# Bos taurus Protein phosphatase 4 regulatory subunit 1 (PPP4R1)

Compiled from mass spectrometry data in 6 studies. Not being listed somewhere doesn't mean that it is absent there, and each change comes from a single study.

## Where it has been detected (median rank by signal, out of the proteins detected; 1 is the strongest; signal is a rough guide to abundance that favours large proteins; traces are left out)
MDBK cells (Bos taurus with Caprine alphaherpesvirus 1)  no. 1600 of 3100 (1 study)
MDBK cells  no. 1600 of 3100 (1 study)
submandibular gland  no. 1900 of 3100 (1 study)
kidney  no. 2900 of 5200 (1 study)
testis  no. 2800 of 4400 (1 study)
granulosa cells  no. 2700 of 4100 (1 study)
myoblasts  no. 3200 of 4800 (1 study)

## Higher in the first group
conventional differentiation medium vs undifferentiated myoblasts in myoblast medium, in primary bovine myoblast lines derived from skeletal muscle and expanded in culture: 2.8-fold (n=2)